# Staphylococcus aureus Aspartate-semialdehyde dehydrogenase (asd) [Q2FYP0]

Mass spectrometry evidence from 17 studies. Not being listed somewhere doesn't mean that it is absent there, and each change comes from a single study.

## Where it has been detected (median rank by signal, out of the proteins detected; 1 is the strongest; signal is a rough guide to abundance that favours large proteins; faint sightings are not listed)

  cultured cells | #490 of 1500 (14 studies, middle half 370 to 830)

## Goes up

  500 µM 2,2-dipyridyl (6 h) vs untreated, in Staphylococcus aureus USA300 LAC wild-type cells grown in TSB: 1.5x (n=3)
  cefazolin (16 µg/mL) vs untreated, in Staphylococcus aureus USA300 JE2 cultures in BHI broth: 6x (n=3)
  growth on bovine serum vs growth on BHI, in Staphylococcus aureus JE2 (MRSA) cultures grown on agar: 21x (n=5)
  growth in milk vs growth on BHI, in Staphylococcus aureus JE2 (MRSA) cultures grown on agar: 9.1x (n=5)

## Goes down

  crizotinib (0.5x MIC, 2 h) vs untreated, in S. aureus Newman cultured in TSB: 1.6x (n=3)
  monensin-resistant mutant 1 vs susceptible parent strain, in Staphylococcus aureus USA300 JE2 strains grown in Mueller-Hinton broth: 2.1x (n=2)
  monensin-resistant mutant 2 vs susceptible parent strain, in Staphylococcus aureus USA300 JE2 strains grown in Mueller-Hinton broth: 4.8x (n=2)
  monensin-resistant mutant 3 vs susceptible parent strain, in Staphylococcus aureus USA300 JE2 strains grown in Mueller-Hinton broth: 4x (n=2)
  monensin-resistant mutant 4 vs susceptible parent strain, in Staphylococcus aureus USA300 JE2 strains grown in Mueller-Hinton broth: 4.9x (n=2)
  3.13 µM I16 vs DMSO, exponential phase, in Staphylococcus aureus NCTC 8325 cultures in exponential growth phase: 4.4x (n=3)
  3.13 µM I16 vs DMSO, stationary phase, in Staphylococcus aureus NCTC 8325 cultures in stationary growth phase: 3.5x (n=3)
  growth in milk vs growth on bovine serum, in Staphylococcus aureus JE2 (MRSA) cultures grown on agar: 1.6x (n=5)